# Proteins of the wild-type mouse retina at 4 weeks of age (1 to 331 of 7298)

Whole retinas were dissected from 4-week-old wild-type mice that were littermates of Cct2 R516H knock-in mice, a model of Leber congenital amaurosis caused by mutations in a subunit of the TRiC/CCT chaperonin. The retinas were lysed in a mild detergent buffer and the cleared supernatant was digested and analysed by label-free mass spectrometry with ion-mobility (FAIMS) separation. At this age the photoreceptor layer of a healthy mouse retina is fully formed and functional.

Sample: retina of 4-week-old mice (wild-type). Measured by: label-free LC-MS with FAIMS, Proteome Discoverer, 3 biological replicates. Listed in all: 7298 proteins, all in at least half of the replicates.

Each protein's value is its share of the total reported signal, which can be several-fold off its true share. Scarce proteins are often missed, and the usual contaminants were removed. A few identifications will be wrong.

1. Pkm Pyruvate kinase PKM [P52480] | 4.3%
2. Sag S-arrestin [P20443] | 3.6%
3. Gapdh Glyceraldehyde-3-phosphate dehydrogenase [P16858] | 3.1%
4. Eno1 Alpha-enolase [P17182] | 3.1%
5. Tubb5 Tubulin beta-5 chain [P99024] | 2.4%
6. Hsp90aa1 Heat shock protein HSP 90-alpha [P07901] | 1.9%
7. Ldha L-lactate dehydrogenase A chain [P06151] | 1.8%
8. Atp1a3 Sodium/potassium-transporting ATPase subunit alpha-3 [Q6PIC6] | 1.8%
9. Tuba1a Tubulin alpha-1A chain [P68369] | 1.7%
10. Glul Glutamine synthetase [P15105] | 1.4%
11. Slc25a4 ADP/ATP translocase 1 [P48962] | 1.2%
12. Gnat1 Guanine nucleotide-binding protein G(t) subunit alpha-1 [P20612] | 1.1%
13. Gnb1 Guanine nucleotide-binding protein G(I)/G(S)/G(T) subunit beta-1 [P62874] | 1.1%
14. Hspa8 Heat shock cognate 71 kDa protein [P63017] | 1.1%
15. Aldoa Fructose-bisphosphate aldolase A [P05064] | 1.1%
16. Dync1h1 Cytoplasmic dynein 1 heavy chain 1 [Q9JHU4] | 1.1%
17. Atp5f1a ATP synthase F(1) complex subunit alpha, mitochondrial [Q03265] | 1%
18. Dpysl2 Dihydropyrimidinase-related protein 2 [O08553] | 0.88%
19. Cltc Clathrin heavy chain 1 [Q68FD5] | 0.86%
20. Eef1a1 Elongation factor 1-alpha 1 [P10126] | 0.78%
21. Tkt Transketolase [P40142] | 0.76%
22. Pgk1 Phosphoglycerate kinase 1 [P09411] | 0.76%
23. Actb Actin, cytoplasmic 1 [P60710] | 0.76%
24. Rho Rhodopsin [P15409] | 0.66%
25. Ckb Creatine kinase B-type [Q04447] | 0.59%
26. Nsf Vesicle-fusing ATPase [P46460] | 0.55%
27. Stxbp1 Syntaxin-binding protein 1 [O08599] | 0.55%
28. Pgam1 Phosphoglycerate mutase 1 [Q9DBJ1] | 0.54%
29. Atp5f1b ATP synthase F(1) complex catalytic subunit beta, mitochondrial [P56480] | 0.5%
30. Epb41l2 Band 4.1-like protein 2 [O70318] | 0.49%
31. Dnm1 Dynamin-1 [P39053] | 0.49%
32. Hk1 Hexokinase-1 [P17710] | 0.47%
33. Gpi Glucose-6-phosphate isomerase [P06745] | 0.45%
34. Pde6b Rod cGMP-specific 3',5'-cyclic phosphodiesterase subunit beta [P23440] | 0.43%
35. Aco2 Aconitate hydratase, mitochondrial [Q99KI0] | 0.43%
36. Got1 Aspartate aminotransferase, cytoplasmic [P05201] | 0.42%
37. Uba1 Ubiquitin-like modifier-activating enzyme 1 [Q02053] | 0.41%
38. Dpysl3 Dihydropyrimidinase-related protein 3 [Q62188] | 0.37%
39. Ncam1 Neural cell adhesion molecule 1 [P13595] | 0.35%
40. Atp6v1a V-type proton ATPase catalytic subunit A [P50516] | 0.33%
41. Hsp90ab1 Heat shock protein HSP 90-beta [P11499] | 0.32%
42. Map1b Microtubule-associated protein 1B [P14873] | 0.31%
43. Eef2 Elongation factor 2 [P58252] | 0.31%
44. Slc25a5 ADP/ATP translocase 2 [P51881] | 0.3%
45. Vcp Transitional endoplasmic reticulum ATPase [Q01853] | 0.29%
46. Pfkl ATP-dependent 6-phosphofructokinase, liver type [P12382] | 0.29%
47. Sptbn1 Spectrin beta chain, non-erythrocytic 1 [Q62261] | 0.29%
48. Mdh2 Malate dehydrogenase, mitochondrial [P08249] | 0.28%
49. Sfpq Splicing factor, proline- and glutamine-rich [Q8VIJ6] | 0.28%
50. Syt1 Synaptotagmin-1 [P46096] | 0.27%
51. Mdh1 Malate dehydrogenase, cytoplasmic [P14152] | 0.27%
52. Tpi1 Triosephosphate isomerase [P17751] | 0.27%
53. Ca2 Carbonic anhydrase 2 [P00920] | 0.26%
54. Eif3c Eukaryotic translation initiation factor 3 subunit C [Q8R1B4] | 0.26%
55. Hnrnpm Heterogeneous nuclear ribonucleoprotein M [Q9D0E1] | 0.25%
56. Got2 Aspartate aminotransferase, mitochondrial [P05202] | 0.24%
57. Hsp90b1 Endoplasmin [P08113] | 0.24%
58. Acly ATP-citrate synthase [Q91V92] | 0.24%
59. Pde6a Rod cGMP-specific 3',5'-cyclic phosphodiesterase subunit alpha [P27664] | 0.24%
60. Atp1a1 Sodium/potassium-transporting ATPase subunit alpha-1 [Q8VDN2] | 0.24%
61. Slc12a5 Solute carrier family 12 member 5 [Q91V14] | 0.21%
62. Sptan1 Spectrin alpha chain, non-erythrocytic 1 [P16546] | 0.2%
63. Hspa4l Heat shock 70 kDa protein 4L [P48722] | 0.2%
64. Alb Albumin [P07724] | 0.2%
65. Impdh1 Inosine-5'-monophosphate dehydrogenase 1 [P50096] | 0.2%
66. Slc25a3 Solute carrier family 25 member 3 [Q8VEM8] | 0.2%
67. Tubb2a Tubulin beta-2A chain [Q7TMM9] | 0.2%
68. Vdac1 Non-selective voltage-gated ion channel VDAC1 [Q60932] | 0.19%
69. Cand1 Cullin-associated NEDD8-dissociated protein 1 [Q6ZQ38] | 0.19%
70. Rbp3 Retinol-binding protein 3 [P49194] | 0.19%
71. Dpysl4 Dihydropyrimidinase-related protein 4 [O35098] | 0.18%
72. Npepps Puromycin-sensitive aminopeptidase [Q11011] | 0.18%
73. Atp1b2 Sodium/potassium-transporting ATPase subunit beta-2 [P14231] | 0.17%
74. Immt MICOS complex subunit Mic60 [Q8CAQ8] | 0.17%
75. Cadps Calcium-dependent secretion activator 1 [Q80TJ1] | 0.17%
76. Rs1 Retinoschisin [Q9Z1L4] | 0.17%
77. Gdi1 Rab GDP dissociation inhibitor alpha [P50396] | 0.17%
78. Rab3a Ras-related protein Rab-3A [P63011] | 0.17%
79. Pfkp ATP-dependent 6-phosphofructokinase, platelet type [Q9WUA3] | 0.17%
80. Ap2b1 AP-2 complex subunit beta [Q9DBG3] | 0.16%
81. Calr Calreticulin [P14211] | 0.16%
82. Pygm Glycogen phosphorylase, muscle form [Q9WUB3] | 0.16%
83. Wdr1 WD repeat-containing protein 1 [O88342] | 0.16%
84. Ran GTP-binding nuclear protein Ran [P62827] | 0.16%
85. Aldoc Fructose-bisphosphate aldolase C [P05063] | 0.15%
86. Crmp1 Dihydropyrimidinase-related protein 1 [P97427] | 0.15%
87. Snap91 Clathrin coat assembly protein AP180 [Q61548] | 0.15%
88. Hspa4 Heat shock 70 kDa protein 4 [Q61316] | 0.15%
89. Synj2 Synaptojanin-2 [Q9D2G5] | 0.15%
90. Canx Calnexin [P35564] | 0.15%
91. Ganab Neutral alpha-glucosidase AB [Q8BHN3] | 0.14%
92. Tubb4b Tubulin beta-4B chain [P68372] | 0.14%
93. Pgm1 Phosphoglucomutase-1 [Q9D0F9] | 0.14%
94. Atp2b1 Plasma membrane calcium-transporting ATPase 1 [G5E829] | 0.14%
95. Synj1 Synaptojanin-1 [Q8CHC4] | 0.14%
96. Hk2 Hexokinase-2 [O08528] | 0.14%
97. Atp6v1b2 V-type proton ATPase subunit B, brain isoform [P62814] | 0.14%
98. Cct8 T-complex protein 1 subunit theta [P42932] | 0.13%
99. Rtn4 Reticulon-4 [Q99P72] | 0.13%
100. Rdh12 Retinol dehydrogenase 12 [Q8BYK4] | 0.13%
101. Stx3 Syntaxin-3 [Q64704] | 0.13%
102. Gnao1 Guanine nucleotide-binding protein G(o) subunit alpha [P18872] | 0.13%
103. Sdha Succinate dehydrogenase [ubiquinone] flavoprotein subunit, mitochondrial [Q8K2B3] | 0.13%
104. Prph2 Peripherin-2 [P15499] | 0.13%
105. Dpysl5 Dihydropyrimidinase-related protein 5 [Q9EQF6] | 0.13%
106. Abca4 Retinal-specific phospholipid-transporting ATPase ABCA4 [O35600] | 0.13%
107. Gdi2 Rab GDP dissociation inhibitor beta [Q61598] | 0.13%
108. Ndufs1 NADH-ubiquinone oxidoreductase 75 kDa subunit, mitochondrial [Q91VD9] | 0.12%
109. Myh10 Myosin-10 [Q61879] | 0.12%
110. Crym Ketimine reductase mu-crystallin [O54983] | 0.12%
111. Ahcy Adenosylhomocysteinase [P50247] | 0.12%
112. Gucy2e Retinal guanylyl cyclase 1 [P52785] | 0.12%
113. Sv2a Synaptic vesicle glycoprotein 2A [Q9JIS5] | 0.12%
114. Acsl6 Long-chain-fatty-acid--CoA ligase 6 [Q91WC3] | 0.12%
115. Grk1 Rhodopsin kinase GRK1 [Q9WVL4] | 0.12%
116. Hspa1a Heat shock 70 kDa protein 1A [Q61696] | 0.12%
117. Slc2a1 Solute carrier family 2, facilitated glucose transporter member 1 [P17809] | 0.12%
118. Fasn Fatty acid synthase [P19096] | 0.12%
119. Cct3 T-complex protein 1 subunit gamma [P80318] | 0.12%
120. Ap2a1 AP-2 complex subunit alpha-1 [P17426] | 0.12%
121. Cct6a T-complex protein 1 subunit zeta [P80317] | 0.11%
122. Ap2a2 AP-2 complex subunit alpha-2 [P17427] | 0.11%
123. Pdia3 Protein disulfide-isomerase A3 [P27773] | 0.11%
124. Cs Citrate synthase, mitochondrial [Q9CZU6] | 0.11%
125. Ogdh 2-oxoglutarate dehydrogenase complex component E1 [Q60597] | 0.11%
126. Morc2a ATPase MORC2A [Q69ZX6] | 0.11%
127. Hspd1 60 kDa heat shock protein, mitochondrial [P63038] | 0.11%
128. Tcp1 T-complex protein 1 subunit alpha [P11983] | 0.11%
129. Nono Non-POU domain-containing octamer-binding protein [Q99K48] | 0.11%
130. Lta4h Leukotriene A-4 hydrolase [P24527] | 0.11%
131. Prdx2 Peroxiredoxin-2 [Q61171] | 0.11%
132. Dnm3 Dynamin-3 [Q8BZ98] | 0.11%
133. Rlbp1 Retinaldehyde-binding protein 1 [Q9Z275] | 0.11%
134. Map6 Microtubule-associated protein 6 [Q7TSJ2] | 0.1%
135. Fscn1 Fascin [Q61553] | 0.1%
136. Epb41 Protein 4.1 [P48193] | 0.1%
137. Ddx1 ATP-dependent RNA helicase DDX1 [Q91VR5] | 0.1%
138. Cct5 T-complex protein 1 subunit epsilon [P80316] | 0.1%
139. Hspa5 Endoplasmic reticulum chaperone BiP [P20029] | 0.1%
140. Prdx1 Peroxiredoxin-1 [P35700] | 0.1%
141. Ppia Peptidyl-prolyl cis-trans isomerase A [P17742] | 0.099%
142. Ldhb L-lactate dehydrogenase B chain [P16125] | 0.099%
143. Epb41l3 Band 4.1-like protein 3 [Q9WV92] | 0.098%
144. Ddx5 Probable ATP-dependent RNA helicase DDX5 [Q61656] | 0.098%
145. Atp6v0a1 V-type proton ATPase 116 kDa subunit a 1 [Q9Z1G4] | 0.097%
146. Map4 Microtubule-associated protein 4 [P27546] | 0.097%
147. Slc25a12 Electrogenic aspartate/glutamate antiporter SLC25A12, mitochondrial [Q8BH59] | 0.097%
148. Taldo1 Transaldolase [Q93092] | 0.097%
149. Dctn1 Dynactin subunit 1 [O08788] | 0.096%
150. Atp5f1c ATP synthase F(1) complex subunit gamma, mitochondrial [Q91VR2] | 0.096%
151. Eprs1 Bifunctional glutamate/proline--tRNA ligase [Q8CGC7] | 0.094%
152. Camk2d Calcium/calmodulin-dependent protein kinase type II subunit delta [Q6PHZ2] | 0.092%
153. Cryaa Alpha-crystallin A chain [P24622] | 0.092%
154. Sv2b Synaptic vesicle glycoprotein 2B [Q8BG39] | 0.091%
155. Tubb3 Tubulin beta-3 chain [Q9ERD7] | 0.09%
156. Crocc Rootletin [Q8CJ40] | 0.09%
157. Ahcyl1 S-adenosylhomocysteine hydrolase-like protein 1 [Q80SW1] | 0.089%
158. Aars1 Alanine--tRNA ligase, cytoplasmic [Q8BGQ7] | 0.089%
159. Ap3b2 AP-3 complex subunit beta-2 [Q9JME5] | 0.088%
160. Hnrnpk Heterogeneous nuclear ribonucleoprotein K [P61979] | 0.088%
161. Rps27a Ubiquitin-ribosomal protein eS31 fusion protein [P62983] | 0.087%
162. Pfas Phosphoribosylformylglycinamidine synthase [Q5SUR0] | 0.086%
163. Ckmt1 Creatine kinase U-type, mitochondrial [P30275] | 0.085%
164. Cct4 T-complex protein 1 subunit delta [P80315] | 0.085%
165. Syn1 Synapsin-1 [O88935] | 0.084%
166. Gls Glutaminase kidney isoform, mitochondrial [D3Z7P3] | 0.083%
167. Uba2 SUMO-activating enzyme subunit 2 [Q9Z1F9] | 0.083%
168. Cct7 T-complex protein 1 subunit eta [P80313] | 0.083%
169. Slc1a3 Excitatory amino acid transporter 1 [P56564] | 0.082%
170. Glud1 Glutamate dehydrogenase 1, mitochondrial [P26443] | 0.082%
171. Ywhae 14-3-3 protein epsilon [P62259] | 0.082%
172. Trim28 Transcription intermediary factor 1-beta [Q62318] | 0.082%
173. Xpo1 Exportin-1 [Q6P5F9] | 0.082%
174. Ap2m1 AP-2 complex subunit mu [P84091] | 0.081%
175. Fam169a Soluble lamin-associated protein of 75 kDa [Q5XG69] | 0.081%
176. Fkbp4 Peptidyl-prolyl cis-trans isomerase FKBP4 [P30416] | 0.079%
177. Actn4 Alpha-actinin-4 [P57780] | 0.079%
178. Syp Synaptophysin [Q62277] | 0.079%
179. Cryab Alpha-crystallin B chain [P23927] | 0.079%
180. Msn Moesin [P26041] | 0.078%
181. Tubb4a Tubulin beta-4A chain [Q9D6F9] | 0.078%
182. Atp5pb ATP synthase peripheral stalk subunit b, mitochondrial [Q9CQQ7] | 0.078%
183. Atp1b1 Sodium/potassium-transporting ATPase subunit beta-1 [P14094] | 0.078%
184. Ank2 Ankyrin-2 [Q8C8R3] | 0.077%
185. Clpb Mitochondrial disaggregase [Q60649] | 0.076%
186. Aldh1a1 Aldehyde dehydrogenase 1A1 [P24549] | 0.076%
187. Ncl Nucleolin [P09405] | 0.076%
188. Ywhaz 14-3-3 protein zeta/delta [P63101] | 0.075%
189. Glo1 Lactoylglutathione lyase [Q9CPU0] | 0.075%
190. Ppp2r1a Serine/threonine-protein phosphatase 2A 65 kDa regulatory subunit A alpha isoform [Q76MZ3] | 0.075%
191. Atp2a2 Sarcoplasmic/endoplasmic reticulum calcium ATPase 2 [O55143] | 0.075%
192. Kif5b Kinesin-1 heavy chain [Q61768] | 0.074%
193. Pygb Glycogen phosphorylase, brain form [Q8CI94] | 0.074%
194. Eif4a2 Eukaryotic initiation factor 4A-II [P10630] | 0.074%
195. Map2 Microtubule-associated protein 2 [P20357] | 0.074%
196. Dld Dihydrolipoyl dehydrogenase, mitochondrial [O08749] | 0.073%
197. Cct2 T-complex protein 1 subunit beta [P80314] | 0.073%
198. Tln2 Talin-2 [Q71LX4] | 0.073%
199. Uqcrc2 Cytochrome b-c1 complex subunit 2, mitochondrial [Q9DB77] | 0.073%
200. Ywhah 14-3-3 protein eta [P68510] | 0.073%
201. Idh1 Isocitrate dehydrogenase [NADP] cytoplasmic [O88844] | 0.072%
202. Rtn1 Reticulon-1 [Q8K0T0] | 0.072%
203. Ddb1 DNA damage-binding protein 1 [Q3U1J4] | 0.072%
204. Dhx15 ATP-dependent RNA helicase DHX15 [O35286] | 0.072%
205. Vdac2 Non-selective voltage-gated ion channel VDAC2 [Q60930] | 0.071%
206. Prpf8 Pre-mRNA-processing-splicing factor 8 [Q99PV0] | 0.071%
207. G6pdx Glucose-6-phosphate 1-dehydrogenase X [Q00612] | 0.071%
208. Cryba1 Beta-crystallin A1 [P02525] | 0.07%
209. Dlat Dihydrolipoyllysine-residue acetyltransferase component of pyruvate dehydrogenase complex, mitochondrial [Q8BMF4] | 0.07%
210. Eef1a2 Elongation factor 1-alpha 2 [P62631] | 0.07%
211. Rab14 Ras-related protein Rab-14 [Q91V41] | 0.069%
212. Eef1g Elongation factor 1-gamma [Q9D8N0] | 0.069%
213. Eif3a Eukaryotic translation initiation factor 3 subunit A [P23116] | 0.069%
214. Uqcrc1 Cytochrome b-c1 complex subunit 1, mitochondrial [Q9CZ13] | 0.068%
215. Cse1l Exportin-2 [Q9ERK4] | 0.067%
216. Gtf2i General transcription factor II-I [Q9ESZ8] | 0.067%
217. Huwe1 E3 ubiquitin-protein ligase HUWE1 [Q7TMY8] | 0.066%
218. Pgm2l1 Glucose 1,6-bisphosphate synthase [Q8CAA7] | 0.066%
219. Vps35 Vacuolar protein sorting-associated protein 35 [Q9EQH3] | 0.066%
220. Bsg Basigin [P18572] | 0.065%
221. Cul5 Cullin-5 [Q9D5V5] | 0.065%
222. Arf1 ADP-ribosylation factor 1 [P84078] | 0.065%
223. Pfkm ATP-dependent 6-phosphofructokinase, muscle type [P47857] | 0.065%
224. Agpat3 1-acyl-sn-glycerol-3-phosphate acyltransferase gamma [Q9D517] | 0.065%
225. Ap1b1 AP-1 complex subunit beta-1 [O35643] | 0.063%
226. Med12 Mediator of RNA polymerase II transcription subunit 12 [A2AGH6] | 0.063%
227. Tuba4a Tubulin alpha-4A chain [P68368] | 0.063%
228. Thop1 Thimet oligopeptidase [Q8C1A5] | 0.062%
229. Cul3 Cullin-3 [Q9JLV5] | 0.062%
230. Dmxl2 DmX-like protein 2 [Q8BPN8] | 0.062%
231. Copa Coatomer subunit alpha [Q8CIE6] | 0.061%
232. Pabpc1 Polyadenylate-binding protein 1 [P29341] | 0.061%
233. Myef2 Myelin expression factor 2 [Q8C854] | 0.061%
234. Vars1 Valine--tRNA ligase [Q9Z1Q9] | 0.06%
235. Pdcd6ip Programmed cell death 6-interacting protein [Q9WU78] | 0.06%
236. Myo5a Unconventional myosin-Va [Q99104] | 0.06%
237. Madd MAP kinase-activating death domain protein [Q80U28] | 0.059%
238. Acta1 Actin, alpha skeletal muscle [P68134] | 0.059%
239. Macf1 Microtubule-actin cross-linking factor 1, isoforms 1/2/3/4 [Q9QXZ0] | 0.059%
240. Myh9 Myosin-9 [Q8VDD5] | 0.059%
241. Dars1 Aspartate--tRNA ligase, cytoplasmic [Q922B2] | 0.059%
242. Rab1a Ras-related protein Rab-1A [P62821] | 0.058%
243. Padi2 Protein-arginine deiminase type-2 [Q08642] | 0.058%
244. Hspa9 Stress-70 protein, mitochondrial [P38647] | 0.058%
245. Hnrnpu Heterogeneous nuclear ribonucleoprotein U [Q8VEK3] | 0.058%
246. Myg1 MYG1 exonuclease [Q9JK81] | 0.058%
247. Hspa12a Heat shock 70 kDa protein 12A [Q8K0U4] | 0.057%
248. Acat1 Acetyl-CoA acetyltransferase, mitochondrial [Q8QZT1] | 0.057%
249. Ddx39b Spliceosome RNA helicase Ddx39b [Q9Z1N5] | 0.057%
250. Pgd 6-phosphogluconate dehydrogenase, decarboxylating [Q9DCD0] | 0.056%
251. Eno2 Gamma-enolase [P17183] | 0.054%
252. Abat 4-aminobutyrate aminotransferase, mitochondrial [P61922] | 0.054%
253. Aco1 Cytoplasmic aconitate hydratase [P28271] | 0.054%
254. Acaca Acetyl-CoA carboxylase 1 [Q5SWU9] | 0.054%
255. Park7 Parkinson disease protein 7 homolog [Q99LX0] | 0.054%
256. Tulp1 Tubby-related protein 1 [Q9Z273] | 0.054%
257. Map1a Microtubule-associated protein 1A [Q9QYR6] | 0.053%
258. Slc6a11 Sodium- and chloride-dependent GABA transporter 3 [P31650] | 0.052%
259. Rtn3 Reticulon-3 [Q9ES97] | 0.052%
260. Ckap5 Cytoskeleton-associated protein 5 [A2AGT5] | 0.052%
261. Stx1b Syntaxin-1B [P61264] | 0.052%
262. Dync1li1 Cytoplasmic dynein 1 light intermediate chain 1 [Q8R1Q8] | 0.052%
263. Amph Amphiphysin [Q7TQF7] | 0.052%
264. Add1 Alpha-adducin [Q9QYC0] | 0.052%
265. Atp6v1h V-type proton ATPase subunit H [Q8BVE3] | 0.051%
266. Hnrnpul1 Heterogeneous nuclear ribonucleoprotein U-like protein 1 [Q8VDM6] | 0.051%
267. Gpm6a Neuronal membrane glycoprotein M6-a [P35802] | 0.051%
268. Slc32a1 Vesicular inhibitory amino acid transporter [O35633] | 0.051%
269. Ktn1 Kinectin [Q61595] | 0.051%
270. Sars1 Serine--tRNA ligase, cytoplasmic [P26638] | 0.051%
271. Farsb Phenylalanine--tRNA ligase beta subunit [Q9WUA2] | 0.051%
272. Cyfip2 Cytoplasmic FMR1-interacting protein 2 [Q5SQX6] | 0.051%
273. Pcbp1 Poly(rC)-binding protein 1 [P60335] | 0.051%
274. Atp5po ATP synthase peripheral stalk subunit OSCP, mitochondrial [Q9DB20] | 0.05%
275. Rock2 Rho-associated protein kinase 2 [P70336] | 0.05%
276. Rom1 Rod outer segment membrane protein 1 [P32958] | 0.05%
277. Sec31a Protein transport protein Sec31A [Q3UPL0] | 0.05%
278. Ap3d1 AP-3 complex subunit delta-1 [O54774] | 0.05%
279. Ipo5 Importin-5 [Q8BKC5] | 0.049%
280. Lrpprc Leucine-rich PPR motif-containing protein, mitochondrial [Q6PB66] | 0.049%
281. Dnm1l Dynamin-1-like protein [Q8K1M6] | 0.049%
282. Bin1 Myc box-dependent-interacting protein 1 [O08539] | 0.049%
283. Sucla2 Succinate--CoA ligase [ADP-forming] subunit beta, mitochondrial [Q9Z2I9] | 0.049%
284. Rgs9 Regulator of G-protein signaling 9 [O54828] | 0.049%
285. Tars1 Threonine--tRNA ligase 1, cytoplasmic [Q9D0R2] | 0.049%
286. Crybb2 Beta-crystallin B2 [P62696] | 0.049%
287. Hadha Trifunctional enzyme subunit alpha, mitochondrial [Q8BMS1] | 0.049%
288. Rtcb RNA-splicing ligase RtcB homolog [Q99LF4] | 0.049%
289. Phyhipl Phytanoyl-CoA hydroxylase-interacting protein-like [Q8BGT8] | 0.048%
290. Pitpnm1 Membrane-associated phosphatidylinositol transfer protein 1 [O35954] | 0.048%
291. Gars1 Glycine--tRNA ligase [Q9CZD3] | 0.048%
292. Oxct1 Succinyl-CoA:3-ketoacid coenzyme A transferase 1, mitochondrial [Q9D0K2] | 0.048%
293. Myo6 Unconventional myosin-VI [Q64331] | 0.048%
294. Matr3 Matrin-3 [Q8K310] | 0.048%
295. Glg1 Golgi apparatus protein 1 [Q61543] | 0.048%
296. Psmd2 26S proteasome non-ATPase regulatory subunit 2 [Q8VDM4] | 0.048%
297. Sf3b3 Splicing factor 3B subunit 3 [Q921M3] | 0.048%
298. Gstp1 Glutathione S-transferase P 1 [P19157] | 0.048%
299. Kpnb1 Importin subunit beta-1 [P70168] | 0.047%
300. Uso1 General vesicular transport factor p115 [Q9Z1Z0] | 0.047%
301. Usp9x Ubiquitin carboxyl-terminal hydrolase 9X [P70398] | 0.046%
302. Prkca Protein kinase C alpha type [P20444] | 0.046%
303. Hnrnpa2b1 Heterogeneous nuclear ribonucleoproteins A2/B1 [O88569] | 0.046%
304. Eml1 Echinoderm microtubule-associated protein-like 1 [Q05BC3] | 0.046%
305. Mpp2 MAGUK p55 subfamily member 2 [Q9WV34] | 0.045%
306. Psmd1 26S proteasome non-ATPase regulatory subunit 1 [Q3TXS7] | 0.045%
307. Septin7 Septin-7 [O55131] | 0.045%
308. Smc1a Structural maintenance of chromosomes protein 1A [Q9CU62] | 0.045%
309. Hyou1 Hypoxia up-regulated protein 1 [Q9JKR6] | 0.045%
310. Purb Transcriptional regulator protein Pur-beta [O35295] | 0.045%
311. Psmd3 26S proteasome non-ATPase regulatory subunit 3 [P14685] | 0.044%
312. Ndufv1 NADH dehydrogenase [ubiquinone] flavoprotein 1, mitochondrial [Q91YT0] | 0.044%
313. Crybb3 Beta-crystallin B3 [Q9JJU9] | 0.044%
314. Actl6a Actin-like protein 6A [Q9Z2N8] | 0.044%
315. Tf Serotransferrin [Q921I1] | 0.044%
316. Hprt1 Hypoxanthine-guanine phosphoribosyltransferase [P00493] | 0.044%
317. Nedd4 E3 ubiquitin-protein ligase NEDD4 [P46935] | 0.044%
318. Rdx Radixin [P26043] | 0.043%
319. Chd4 Chromodomain-helicase-DNA-binding protein 4 [Q6PDQ2] | 0.043%
320. Dnpep Aspartyl aminopeptidase [Q9Z2W0] | 0.043%
321. Smc3 Structural maintenance of chromosomes protein 3 [Q9CW03] | 0.043%
322. Opa1 Dynamin-like GTPase OPA1, mitochondrial [P58281] | 0.043%
323. Kiaa0513 Uncharacterized protein KIAA0513 [Q8R0A7] | 0.043%
324. Cap1 Adenylyl cyclase-associated protein 1 [P40124] | 0.043%
325. Pex6 Peroxisomal ATPase PEX6 [Q99LC9] | 0.043%
326. Me1 NADP-dependent malic enzyme [P06801] | 0.043%
327. Prep Prolyl endopeptidase [Q9QUR6] | 0.043%
328. Copb1 Coatomer subunit beta [Q9JIF7] | 0.042%
329. Cndp2 Cytosolic non-specific dipeptidase [Q9D1A2] | 0.042%
330. Usp5 Ubiquitin carboxyl-terminal hydrolase 5 [P56399] | 0.042%
331. P4hb Protein disulfide-isomerase [P09103] | 0.042%

Glycolytic enzymes such as pyruvate kinase, GAPDH, enolase and lactate dehydrogenase A are among the most abundant proteins, in keeping with the strong aerobic glycolysis of photoreceptors. Rod phototransduction components, including S-arrestin, rod transducin alpha, rhodopsin and PDE6B, also rank high, and glutamine synthetase points to Müller glia. Because insoluble material was removed by centrifugation before digestion, membrane proteins such as rhodopsin may be underrepresented relative to their true abundance. Values are each protein's share of the total signal, not absolute amounts. The digests from the three mice were pooled before analysis, so the replicates are repeat measurements of one pooled sample rather than independent animals.